Title: Arabidopsis thaliana Glutathione S-transferase U24 (GSTU24) [Q9SHH6]

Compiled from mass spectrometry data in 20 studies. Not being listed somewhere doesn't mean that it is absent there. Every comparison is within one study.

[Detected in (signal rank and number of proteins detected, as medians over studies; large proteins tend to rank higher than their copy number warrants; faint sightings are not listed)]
- seedling (Arabidopsis thaliana with Actinacidiphila bryophytorum)  #520 of 2400 (1 study)
- seedling (Arabidopsis thaliana with Actinacidiphila cocklensis)  #530 of 2400 (1 study)
- root  #1000 of 6600 (5 studies, 460 to 4800)
- seed  #1300 of 7800 (1 study)
- cultured cells  #1500 of 5100 (2 studies, 1400 to 1700)
- seedling  #2200 of 4700 (9 studies, middle half 2000 to 2700)
- whole plant  #2900 of 4800 (2 studies, 2600 to 3300)
- shoot  #4000 of 6100 (2 studies, 3700 to 4300)

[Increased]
- 150 mM NaCl for 2 days vs untreated, in Col-0, in seedlings of Arabidopsis thaliana Col-0: 2.9x (n=3)
- var1-1 mutant vs wild type, under cold stress at 12 °C, in whole Arabidopsis thaliana plants: 1.5x (n=3)
- nitrogen starvation vs control with nitrogen, in Arabidopsis thaliana Col-0 plants: 5x (n=4)
- nitrogen starvation vs control with nitrogen, in atg5 knockout, in Arabidopsis thaliana plants: 3.2x (n=4)
- nitrogen starvation vs control with nitrogen, in atg7 knockout, in Arabidopsis thaliana plants: 3.3x (n=4)
- nitrogen starvation vs control with nitrogen, in atg8 nine-gene mutant, in Arabidopsis thaliana plants: 7.2x (n=4)

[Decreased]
- phosphate vs phosphate-starved, in Arabidopsis thaliana suspension cell cultures: 2.1x (n=4)
- phosphite vs phosphate-starved, in Arabidopsis thaliana suspension cell cultures: 1.9x (n=4)
- 10 mM KNO3 vs 1 mM KNO3, in anac mutant, in roots of 11-day-old Arabidopsis thaliana seedlings: 2.1x (n=3)
- Cvi-0 vs Col-0, freshly harvested seeds, monosomal fraction, in seeds of Arabidopsis thaliana accession Cvi-0 vs seeds of Arabidopsis thaliana accession Col-0: quantified only in Col FH mono (n=3)